Small molecules in a homemade fig jam

A homemade fig jam was extracted with ethanol and analysed by reversed-phase liquid chromatography with tandem mass spectrometry in positive ion mode. Compounds were identified by matching fragmentation spectra to reference libraries, so only a small selection of constituents is named.

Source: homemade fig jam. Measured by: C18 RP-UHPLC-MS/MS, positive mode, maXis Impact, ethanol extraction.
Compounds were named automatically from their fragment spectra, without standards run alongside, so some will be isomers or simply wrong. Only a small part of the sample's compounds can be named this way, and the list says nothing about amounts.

- 6-Demethoxytangeretin
- Citropten
- Coumaroylputrescine
- Feruloylputrescine
- Feruloyltyramine
- Isopimpinellin
- Phenylalanine
- Scutellarein tetramethyl ether
- Tryptophan

Citropten and isopimpinellin are coumarins typical of citrus peel, and 6-demethoxytangeretin and scutellarein tetramethyl ether are polymethoxylated flavones of the citrus type. Feruloylputrescine and coumaroylputrescine are hydroxycinnamic acid amides also found in citrus, which suggests citrus was among the jam's ingredients.